== SNRPG (Small nuclear ribonucleoprotein G) in Equus caballus ==

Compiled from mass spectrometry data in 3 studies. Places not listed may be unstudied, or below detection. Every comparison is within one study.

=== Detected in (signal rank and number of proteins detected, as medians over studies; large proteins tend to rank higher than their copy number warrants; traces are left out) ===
- endometrium  #650 of 2000 (1 study)
- right atrium  #1900 of 3900 (2 studies, 1700 to 2200)
- right ventricle  #2400 of 4600 (1 study)
- left ventricle  #2200 of 3600 (2 studies, 1800 to 2500)
- left atrium  #2600 of 3800 (2 studies, 2000 to 3200)